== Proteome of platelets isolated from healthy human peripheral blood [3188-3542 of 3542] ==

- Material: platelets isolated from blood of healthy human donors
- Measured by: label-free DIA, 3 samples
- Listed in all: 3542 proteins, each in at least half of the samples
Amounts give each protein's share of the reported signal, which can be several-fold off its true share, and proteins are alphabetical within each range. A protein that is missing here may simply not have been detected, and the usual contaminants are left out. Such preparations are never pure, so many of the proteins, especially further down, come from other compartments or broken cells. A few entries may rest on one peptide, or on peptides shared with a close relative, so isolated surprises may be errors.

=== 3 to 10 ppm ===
symbol	protein	usual location
ABAT	4-aminobutyrate aminotransferase, mitochondrial	mitochondrion
ABCF2	ATP-binding cassette sub-family F member 2	
ABHD12	Lysophosphatidylserine lipase ABHD12	endoplasmic reticulum
ABHD4	(Lyso)-N-acylphosphatidylethanolamine lipase	
ACAD10	Acyl-CoA dehydrogenase family member 10	
ACOX3	Peroxisomal acyl-coenzyme A oxidase 3	peroxisome
ADO	2-aminoethanethiol dioxygenase	
AFG1L	AFG1-like ATPase	mitochondrion
AGPAT3	1-acyl-sn-glycerol-3-phosphate acyltransferase gamma	endoplasmic reticulum and nucleus
AMT	Aminomethyltransferase, mitochondrial	mitochondrion
ANP32B	Acidic leucine-rich nuclear phosphoprotein 32 family member B	nucleus and cytoplasm
APOA5	Apolipoprotein A-V	secreted and early endosome
APOF	Apolipoprotein F	secreted
APOL1	Apolipoprotein L1	secreted
APOM	Apolipoprotein M	secreted
ARFGEF2	Brefeldin A-inhibited guanine nucleotide-exchange protein 2	cytoplasm and membrane
ARHGEF3	Rho guanine nucleotide exchange factor 3	cytoplasm
ARMH3	Armadillo-like helical domain-containing protein 3	Golgi and cytoplasm
ARPP19	cAMP-regulated phosphoprotein 19	cytoplasm
ASCC2	Activating signal cointegrator 1 complex subunit 2	nucleus
ASNS	Asparagine synthetase [glutamine-hydrolyzing]	
ATG101	Autophagy-related protein 101	cytoplasm and preautophagosomal structure
ATG4C	Cysteine protease ATG4C	cytoplasm
ATL2	Atlastin-2	endoplasmic reticulum
ATP6V1H	V-type proton ATPase subunit H	cytoplasmic vesicle and clathrin-coated vesicle membrane
AVL9	Late secretory pathway protein AVL9 homolog	recycling endosome and membrane
BCAT1	Branched-chain-amino-acid aminotransferase, cytosolic	cytoplasm
BECN1	Beclin-1	cytoplasm and Golgi
BNC2	Zinc finger protein basonuclin-2	nucleus
C1orf43	Protein C1orf43	membrane and Golgi
C2	Complement C2	secreted and cell surface
C2orf76	UPF0538 protein C2orf76	
C7	Complement component C7	secreted and target cell membrane
C8B	Complement component C8 beta chain	secreted and target cell membrane
CA3	Carbonic anhydrase 3	cytoplasm
CCDC28A	Coiled-coil domain-containing protein 28A	
CCM2	Cerebral cavernous malformations 2 protein	cytoplasm
CCNY	Cyclin-Y	cell membrane and nucleus
CD151	CD151 antigen	cell membrane
CD34	Hematopoietic progenitor cell antigen CD34	membrane
CD81	CD81 antigen	cell membrane and basolateral cell membrane
CDK2	Cyclin-dependent kinase 2	cytoplasm and cytoskeleton
CFAP300	Cilia- and flagella-associated protein 300	cytoplasm and cytoskeleton
CFHR4	Complement factor H-related protein 4	secreted
CHMP4B	Charged multivesicular body protein 4b	cytoplasm and cytosol
CLEC16A	Protein CLEC16A	endosome membrane and lysosome
CMBL	Carboxymethylenebutenolidase homolog	cytoplasm and cytosol
COG7	Conserved oligomeric Golgi complex subunit 7	Golgi
COL6A3	Collagen alpha-3(VI) chain	secreted and extracellular space
COMMD3	COMM domain-containing protein 3	cytoplasm and nucleus
CPN1	Carboxypeptidase N catalytic chain	secreted and extracellular space
CRK	Adapter molecule crk	cytoplasm and cell membrane
CRTAC1	Cartilage acidic protein 1	secreted and extracellular space
CSNK1A1	Casein kinase I isoform alpha	cytoplasm and cytoskeleton
CUL4B	Cullin-4B	cytoplasm and nucleus
DDHD2	Triacylglycerol hydrolase DDHD2	cytoplasm and cytosol
DENND6A	Protein DENND6A	recycling endosome and cytoplasm
DMXL2	DmX-like protein 2	cytoplasmic vesicle and secretory vesicle
DNAAF10	Dynein axonemal assembly factor 10	dynein axonemal particle
DNASE1L1	Deoxyribonuclease-1-like 1	endoplasmic reticulum
DOCK1	Dedicator of cytokinesis protein 1	cytoplasm and membrane
DPH6	Diphthine--ammonia ligase	
DSP	Desmoplakin	cell junction and desmosome
DTD1	D-aminoacyl-tRNA deacylase 1	nucleus and cytoplasm
DTD2	D-aminoacyl-tRNA deacylase 2	cytoplasm
DUSP7	Dual specificity protein phosphatase 7	cytoplasm
DYM	Dymeclin	cytoplasm and Golgi
DYNC1I2	Cytoplasmic dynein 1 intermediate chain 2	cytoplasm and cytoskeleton
DYRK1A	Dual specificity tyrosine-phosphorylation-regulated kinase 1A	nucleus
EHBP1	EH domain-binding protein 1	cytoplasm and membrane
EIF4E3	Eukaryotic translation initiation factor 4E type 3	
EIF6	Eukaryotic translation initiation factor 6	cytoplasm and nucleus
ERAP2	Endoplasmic reticulum aminopeptidase 2	endoplasmic reticulum
EXOC6B	Exocyst complex component 6B	
EZR	Ezrin	apical cell membrane and cell projection
FAF1	FAS-associated factor 1	nucleus
FAM136A	Protein FAM136A	
FAM89B	Leucine repeat adapter protein 25	cytoplasm and cell projection
FECH	Ferrochelatase, mitochondrial	mitochondrion
FETUB	Fetuin-B	secreted
FEZ2	Fasciculation and elongation protein zeta-2	
FLAD1	FAD synthase	mitochondrion and cytoplasm
FUCA1	Tissue alpha-L-fucosidase	lysosome
GBP4	Guanylate-binding protein 4	Golgi and cytoplasm
GCLC	Glutamate--cysteine ligase catalytic subunit	
GMIP	GEM-interacting protein	
GNPAT	Dihydroxyacetone phosphate acyltransferase	peroxisome
HAUS4	HAUS augmin-like complex subunit 4	cytoplasm and cytoskeleton
HEATR5A	HEAT repeat-containing protein 5A	
HNRNPAB	Heterogeneous nuclear ribonucleoprotein A/B	nucleus and cytoplasm
HNRNPH3	Heterogeneous nuclear ribonucleoprotein H3	nucleus
HPS4	BLOC-3 complex member HPS4	
HYCC2	Hyccin 2	cytoplasm and cytosol
IDNK	Probable gluconokinase	
IGHV3-43	Immunoglobulin heavy variable 3-43	secreted and cell membrane
IGKV1-5	Immunoglobulin kappa variable 1-5	secreted and cell membrane
IGLV3-10	Immunoglobulin lambda variable 3-10	secreted and cell membrane
IPO4	Importin-4	cytoplasm and nucleus
KCTD10	BTB/POZ domain-containing adapter for CUL3-mediated RhoA degradation protein 3	nucleus
KIFBP	KIF-binding protein	cytoplasm and cytoskeleton
LARP1	La-related protein 1	cytoplasm and cytoplasmic granule
LDLR	Low-density lipoprotein receptor	cell membrane and membrane
LGMN	Legumain	lysosome
LMBRD2	G-protein coupled receptor-associated protein LMBRD2	cell membrane
MAN1A2	Mannosyl-oligosaccharide 1,2-alpha-mannosidase IB	Golgi
MANBA	Beta-mannosidase	lysosome
MAPKAP1	Target of rapamycin complex 2 subunit MAPKAP1	cell membrane and endoplasmic reticulum
ME3	NADP-dependent malic enzyme, mitochondrial	mitochondrion
MGP	Matrix Gla protein	secreted
MIA3	Transport and Golgi organization protein 1 homolog	endoplasmic reticulum
MKRN2	E3 ubiquitin-protein ligase makorin-2	cytoplasm and nucleus
MPO	Myeloperoxidase	lysosome
MPP7	MAGUK p55 subfamily member 7	membrane and lateral cell membrane
MRPL39	Large ribosomal subunit protein mL39	mitochondrion
MRPL40	Large ribosomal subunit protein mL40	mitochondrion
MSRB2	Methionine-R-sulfoxide reductase B2, mitochondrial	mitochondrion
MYO1D	Unconventional myosin-Id	cytoplasm and perikaryon
NAGLU	Alpha-N-acetylglucosaminidase	lysosome
NLRC5	Protein NLRC5	cytoplasm
NMD3	60S ribosomal export protein NMD3	cytoplasm and nucleus
NMT1	Glycylpeptide N-tetradecanoyltransferase 1	cytoplasm and cytosol
NPTN	Neuroplastin	cell membrane and postsynaptic density
NRROS	Transforming growth factor beta activator LRRC33	cell membrane and endoplasmic reticulum
NUDT9	ADP-ribose pyrophosphatase, mitochondrial	mitochondrion
OAF	Out at first protein homolog	
OARD1	ADP-ribose glycohydrolase OARD1	nucleus and nucleoplasm
OSBPL3	Oxysterol-binding protein-related protein 3	endoplasmic reticulum and cytoplasm
OXR1	Oxidation resistance protein 1	mitochondrion
OXSR1	Serine/threonine-protein kinase OSR1	cytoplasm
P4HA1	Prolyl 4-hydroxylase subunit alpha-1	endoplasmic reticulum
PACS2	Phosphofurin acidic cluster sorting protein 2	endoplasmic reticulum and mitochondrion
PAIP1	Polyadenylate-binding protein-interacting protein 1	cytoplasm
PAK4	Serine/threonine-protein kinase PAK 4	cytoplasm
PAN3	PAN2-PAN3 deadenylation complex subunit PAN3	cytoplasm and p-body
PAWR	PRKC apoptosis WT1 regulator protein	cytoplasm and nucleus
PDCD4	Programmed cell death protein 4	nucleus and cytoplasm
PDGFC	Platelet-derived growth factor C	cytoplasm and cytosol
PDXK	Pyridoxal kinase	cytoplasm and cytosol
PEX14	Peroxisomal membrane protein PEX14	peroxisome
PHPT1	14 kDa phosphohistidine phosphatase	cytoplasm
PIGG	GPI ethanolamine phosphate transferase 2, catalytic subunit	endoplasmic reticulum
PIK3CA	Phosphatidylinositol 4,5-bisphosphate 3-kinase catalytic subunit alpha isoform	
PIK3R4	Phosphoinositide 3-kinase regulatory subunit 4	late endosome and cytoplasmic vesicle
PLTP	Phospholipid transfer protein	secreted and nucleus
POGLUT3	Protein O-glucosyltransferase 3	endoplasmic reticulum
POMK	Protein O-mannose kinase	endoplasmic reticulum
PPP1R14A	Protein phosphatase 1 regulatory subunit 14A	cytoplasm
PPP1R14B	Protein phosphatase 1 regulatory subunit 14B	cytoplasm
PRKAB2	5'-AMP-activated protein kinase subunit beta-2	
PTMA	Prothymosin alpha	nucleus
PTMS	Parathymosin	
PTP4A1	Protein tyrosine phosphatase type IVA 1	cell membrane and early endosome
RAB3A	Ras-related protein Rab-3A	cytoplasm and cytosol
RANBP9	Ran-binding protein 9	cytoplasm and nucleus
RCHY1	RING finger and CHY zinc finger domain-containing protein 1	nucleus and cytoplasm
RCN1	Reticulocalbin-1	endoplasmic reticulum
RPL6	Large ribosomal subunit protein eL6	cytoplasm and cytosol
RPS2	Small ribosomal subunit protein uS5	cytoplasm and nucleus
RPS6KC1	Ribosomal protein S6 kinase delta-1	cytoplasm and membrane
S100A9	Protein S100-A9	secreted and cytoplasm
SBF1	Myotubularin-related protein 5	cytoplasm and perinuclear region
SEH1L	Nucleoporin SEH1	chromosome and centromere
SEL1L	Protein sel-1 homolog 1	endoplasmic reticulum
SERPINA4	Kallistatin	secreted
SERPINA7	Thyroxine-binding globulin	secreted
SIPA1	Signal-induced proliferation-associated protein 1	nucleus and cytoplasm
SIRT5	NAD-dependent protein deacylase sirtuin-5, mitochondrial	mitochondrion and cytoplasm
SLC18A2	Synaptic vesicular amine transporter	cytoplasmic vesicle and secretory vesicle
SLC27A1	Long-chain fatty acid transport protein 1	cell membrane and endomembrane system
SLC30A1	Proton-coupled zinc antiporter SLC30A1	cell membrane and basolateral cell membrane
SLC9A1	Sodium/hydrogen exchanger 1	cell membrane and basolateral cell membrane
SNTB2	Beta-2-syntrophin	membrane and cytoplasmic vesicle
SNX18	Sorting nexin-18	endomembrane system and endosome membrane
SNX8	Sorting nexin-8	early endosome membrane
SPRYD7	SPRY domain-containing protein 7	
SPTLC1	Serine palmitoyltransferase 1	endoplasmic reticulum
SRGAP2/SRGAP2C/SRGAP2B	SLIT-ROBO Rho GTPase-activating protein 2	cell membrane and cell projection
SRPK2	SRSF protein kinase 2	cytoplasm and nucleus
SSH1	Protein phosphatase Slingshot homolog 1	cytoplasm and cytoskeleton
STX17	Syntaxin-17	endoplasmic reticulum and smooth endoplasmic reticulum membrane
SUMO2	Small ubiquitin-related modifier 2	nucleus and pml body
SV2A	Synaptic vesicle glycoprotein 2A	presynapse and cytoplasmic vesicle
TGOLN2	Trans-Golgi network integral membrane protein 2	cell membrane and Golgi
THTPA	Thiamine-triphosphatase	cytoplasm
TMCO1	Calcium load-activated calcium channel	endoplasmic reticulum and Golgi
TMEM245	Transmembrane protein 245	membrane
TMEM41B	Transmembrane protein 41B	endoplasmic reticulum and endomembrane system
TNC	Tenascin	secreted and extracellular space
TNN	Tenascin-N	secreted and extracellular space
TRAF7	E3 ubiquitin-protein ligase TRAF7	cytoplasmic vesicle and cytoplasm
TRAPPC11	Trafficking protein particle complex subunit 11	Golgi
TREML2	Trem-like transcript 2 protein	cell membrane
TRIM5	Tripartite motif-containing protein 5	cytoplasm and nucleus
TSFM	Elongation factor Ts, mitochondrial	mitochondrion
TYK2	Non-receptor tyrosine-protein kinase TYK2	
UBE3A	Ubiquitin-protein ligase E3A	cytoplasm and nucleus
UBXN6	UBX domain-containing protein 6	cytoplasm and cytosol
UGDH	UDP-glucose 6-dehydrogenase	
UNK	RING finger protein unkempt homolog	cytoplasm
VHL	von Hippel-Lindau disease tumor suppressor	cytoplasm and cell membrane
VPS54	Vacuolar protein sorting-associated protein 54	Golgi and membrane
WDR77	Methylosome protein WDR77	nucleus and cytoplasm
XPO4	Exportin-4	cytoplasm and nucleus
ZC3H15	Zinc finger CCCH domain-containing protein 15	cytoplasm and nucleus
ZC3H7A	Zinc finger CCCH domain-containing protein 7A	nucleus
ZNFX1	NFX1-type zinc finger-containing protein 1	mitochondrion and cytoplasm
ZNG1F/ZNG1C/ZNG1E/…	Zinc-regulated GTPase metalloprotein activator 1F	nucleus

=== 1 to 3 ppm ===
gene name	protein	usual location
ABHD17A	Alpha/beta hydrolase domain-containing protein 17A	cell membrane and endosome membrane
ACYP1	Acylphosphatase-1	
ADA	Adenosine deaminase	cell membrane and cell junction
ADGRE5	Adhesion G protein-coupled receptor E5	cell membrane and secreted
AGTPBP1	Cytosolic carboxypeptidase 1	cytoplasm and cytosol
ALDH1B1	Aldehyde dehydrogenase X, mitochondrial	mitochondrion
ANGPTL6	Angiopoietin-related protein 6	secreted
ANPEP	Aminopeptidase N	cell membrane
AP1M2	AP-1 complex subunit mu-2	Golgi and cytoplasmic vesicle
APBA2	Amyloid-beta A4 precursor protein-binding family A member 2	
APOBR	Apolipoprotein B receptor	cell membrane
APOC4	Apolipoprotein C-IV	secreted
ASB9	Ankyrin repeat and SOCS box protein 9	mitochondrion
BAD	Bcl2-associated agonist of cell death	mitochondrion and cytoplasm
BASP1	Brain acid soluble protein 1	cell membrane and cell projection
BCKDHB	2-oxoisovalerate dehydrogenase subunit beta, mitochondrial	mitochondrion
BCS1L	Mitochondrial chaperone BCS1	mitochondrion
BLTP1	Bridge-like lipid transfer protein family member 1	cell membrane and endoplasmic reticulum
BMP1	Bone morphogenetic protein 1	Golgi and secreted
BTD	Biotinidase	secreted and extracellular space
C16orf54	Transmembrane protein C16orf54	membrane
C1QTNF3	Complement C1q tumor necrosis factor-related protein 3	secreted
C1RL	Complement C1r subcomponent-like protein	secreted
C9orf72	Guanine nucleotide exchange factor C9orf72	cytoplasm and nucleus
CAPRIN1	Caprin-1	cytoplasm and cytoplasmic ribonucleoprotein granule
CCDC28B	Coiled-coil domain-containing protein 28B	cytoplasm and cytoskeleton
CDC20B	Cell division cycle protein 20 homolog B	cytoplasm
COG3	Conserved oligomeric Golgi complex subunit 3	Golgi
COMMD1	COMM domain-containing protein 1	nucleus and cytoplasm
COX17	Cytochrome c oxidase copper chaperone	mitochondrion and cytoplasm
CPNE8	Copine-8	
CTSG	Cathepsin G	cell membrane and cytoplasmic granule
CYB5A	Cytochrome b5	endoplasmic reticulum and microsome membrane
DDX60	Probable ATP-dependent RNA helicase DDX60	cytoplasm
DHCR7	7-dehydrocholesterol reductase	endoplasmic reticulum
DHX36	ATP-dependent DNA/RNA helicase DHX36	nucleus and cytoplasm
DRG1	Developmentally-regulated GTP-binding protein 1	nucleus and cytoplasm
DSE	Dermatan-sulfate epimerase	endoplasmic reticulum and Golgi
EDEM3	ER degradation-enhancing alpha-mannosidase-like protein 3	endoplasmic reticulum
EIF4A3	Eukaryotic initiation factor 4A-III	nucleus and cytoplasm
ELP1	Elongator complex protein 1	cytoplasm and nucleus
ENOSF1	Mitochondrial enolase superfamily member 1	mitochondrion
ERO1A	ERO1-like protein alpha	endoplasmic reticulum and Golgi
FCGBP	IgGFc-binding protein	secreted
FGL1	Fibrinogen-like protein 1	secreted
FMR1	Fragile X messenger ribonucleoprotein 1	cytoplasm and cytoplasmic ribonucleoprotein granule
GFM2	Ribosome-releasing factor 2, mitochondrial	mitochondrion
GSTT2/GSTT2B	Glutathione S-transferase theta-2	cytoplasm and cytosol
H3C1/H3-3A/H3-4/…	Histone H3.1	nucleus and chromosome
HELZ	Probable helicase with zinc finger domain	nucleus
HSPBP1	Hsp70-binding protein 1	
ICAM3	Intercellular adhesion molecule 3	membrane
IGHV1-69	Immunoglobulin heavy variable 1-69	secreted and cell membrane
IGHV4-28	Immunoglobulin heavy variable 4-28	secreted and cell membrane
IGHV7-4-1	Immunoglobulin heavy variable 7-4-1	secreted and cell membrane
IGKV1-16	Immunoglobulin kappa variable 1-16	secreted and cell membrane
IGLC7	Immunoglobulin lambda constant 7	secreted and cell membrane
IMPACT	Protein IMPACT	cytoplasm
IPO11	Importin-11	cytoplasm and nucleus
IRAK3	Interleukin-1 receptor-associated kinase 3	cytoplasm and nucleus
ITGAL	Integrin alpha-L	cell membrane
ITGB1BP2	Integrin beta-1-binding protein 2	
KCMF1	E3 ubiquitin-protein ligase KCMF1	cytoplasm and late endosome
KCTD12	BTB/POZ domain-containing protein KCTD12	presynaptic cell membrane and postsynaptic cell membrane
KCTD9	BTB/POZ domain-containing protein KCTD9	
KHNYN	Protein KHNYN	
KIF3A	Kinesin-like protein KIF3A	cytoplasm and cytoskeleton
KIF3C/KIF3B	Kinesin-like protein KIF3C	cytoplasm and cytoskeleton
KLC4	Kinesin light chain 4	cytoplasm and cytoskeleton
LRP8	Low-density lipoprotein receptor-related protein 8	cell membrane and secreted
LRSAM1	E3 ubiquitin-protein ligase LRSAM1	cytoplasm
MAN1B1	Endoplasmic reticulum mannosyl-oligosaccharide 1,2-alpha-mannosidase	endoplasmic reticulum
MARS2	Methionine--tRNA ligase, mitochondrial	mitochondrion
MBL2	Mannose-binding protein C	secreted
MGAT4B	Alpha-1,3-mannosyl-glycoprotein 4-beta-N-acetylglucosaminyltransferase B	Golgi
MROH1	Maestro heat-like repeat-containing protein family member 1	lysosome
MRPL37	Large ribosomal subunit protein mL37	mitochondrion
MRPS18C	Small ribosomal subunit protein bS18m	mitochondrion
MRRF	Ribosome-recycling factor, mitochondrial	mitochondrion
MYO6	Unconventional myosin-VI	Golgi and nucleus
N4BP1	NEDD4-binding protein 1	cytoplasm and cytosol
NCAM1	Neural cell adhesion molecule 1	cell membrane and secreted
NDOR1	NADPH-dependent diflavin oxidoreductase 1	cytoplasm and perinuclear region
NDUFAB1	Acyl carrier protein, mitochondrial	mitochondrion
NHERF2	Na(+)/H(+) exchange regulatory cofactor NHE-RF2	endomembrane system and nucleus
NLN	Neurolysin, mitochondrial	mitochondrion and cytoplasm
NPC1	NPC intracellular cholesterol transporter 1	late endosome membrane and lysosome
NPC2	NPC intracellular cholesterol transporter 2	secreted and endoplasmic reticulum
NT5M	5'(3')-deoxyribonucleotidase, mitochondrial	mitochondrion
OGFRL1	Opioid growth factor receptor-like protein 1	
PAOX	Peroxisomal N(1)-acetyl-spermine/spermidine oxidase	peroxisome and cytoplasm
PARP14	Protein mono-ADP-ribosyltransferase PARP14	nucleus and cytoplasm
PDZK1IP1	PDZK1-interacting protein 1	apical cell membrane
PEX19	Peroxisomal biogenesis factor 19	cytoplasm and peroxisome
PRG4	Proteoglycan 4	secreted
PTBP3	Polypyrimidine tract-binding protein 3	
PTPRF/PTPRD/PTPRS	Receptor-type tyrosine-protein phosphatase F	membrane
RAB33B	Ras-related protein Rab-33B	Golgi and preautophagosomal structure membrane
RICTOR	Rapamycin-insensitive companion of mTOR	cell membrane and endoplasmic reticulum
RNF123	E3 ubiquitin-protein ligase RNF123	cytoplasm
RNF214	RING finger protein 214	
RPS17	Small ribosomal subunit protein eS17	cytoplasm and nucleus
S100A11	Protein S100-A11	cytoplasm and nucleus
S100A12	Protein S100-A12	secreted and cytoplasm
S100A8	Protein S100-A8	secreted and cytoplasm
SCGB1D2	Secretoglobin family 1D member 2	secreted
SDSL	Serine dehydratase-like	
SEC61G	Protein transport protein Sec61 subunit gamma	endoplasmic reticulum
SEMA3G	Semaphorin-3G	secreted
SERPINA5	Plasma serine protease inhibitor	secreted and extracellular space
SHBG	Sex hormone-binding globulin	secreted
SLC25A35	Solute carrier family 25 member 35	mitochondrion
SLC27A2	Long-chain fatty acid transport protein 2	endoplasmic reticulum and peroxisome
SLC35D1	Nucleotide sugar transporter SLC35D1	endoplasmic reticulum
SMG5	Nonsense-mediated mRNA decay factor SMG5	cytoplasm and nucleus
SNX16	Sorting nexin-16	early endosome membrane and late endosome membrane
SSB	Lupus La protein	nucleus
TBC1D7	TBC1 domain family member 7	lysosome and cytoplasmic vesicle
TDRKH	Tudor and KH domain-containing protein	cytoplasm and mitochondrion
TGM2	Protein-glutamine gamma-glutamyltransferase 2	cytoplasm and cytosol
THBS4	Thrombospondin-4	endoplasmic reticulum and sarcoplasmic reticulum
THUMPD3	tRNA (guanine(6)-N(2))-methyltransferase THUMP3	cytoplasm
TNFAIP2	Tumor necrosis factor alpha-induced protein 2	
TNXB	Tenascin-X	secreted and extracellular space
TRAFD1	TRAF-type zinc finger domain-containing protein 1	
TWF1	Twinfilin-1	cytoplasm and cytoskeleton
UBAP1	Ubiquitin-associated protein 1	cytoplasm and cytosol
UBE2G1	Ubiquitin-conjugating enzyme E2 G1	
UBE2Q1	Ubiquitin-conjugating enzyme E2 Q1	nucleus and cell projection
UBXN7	UBX domain-containing protein 7	nucleus
ULK3	Serine/threonine-protein kinase ULK3	cytoplasm
VEZT	Vezatin	cell membrane and cell projection
WBP2	WW domain-binding protein 2	cytoplasm and nucleus
WDR47	WD repeat-containing protein 47	cytoplasm and cytoskeleton
WDR82	WD repeat-containing protein 82	nucleus and chromosome
WWC3	Protein WWC3	cytoplasm and cytosol
YIF1B	Protein YIF1B	endoplasmic reticulum and Golgi
ZC3H7B	Zinc finger CCCH domain-containing protein 7B	nucleus
ZDHHC21	Palmitoyltransferase ZDHHC21	Golgi and cell membrane

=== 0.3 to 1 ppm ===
gene	protein name	usual location
CASP1	Caspase-1	cytoplasm and cell membrane
EMC4	ER membrane protein complex subunit 4	endoplasmic reticulum
MTSS2	Protein MTSS 2	cytoplasm and cell projection
OGG1	N-glycosylase/DNA lyase	nucleus and nucleoplasm
RBM3	RNA-binding protein 3	nucleus and cytoplasm
SAMD4B	Protein Smaug homolog 2	cytoplasm and nucleus
SERPINA12	Serpin A12	secreted
TMEM41A	Transmembrane protein 41A	membrane
ZYG11B	Protein zyg-11 homolog B	cytoplasm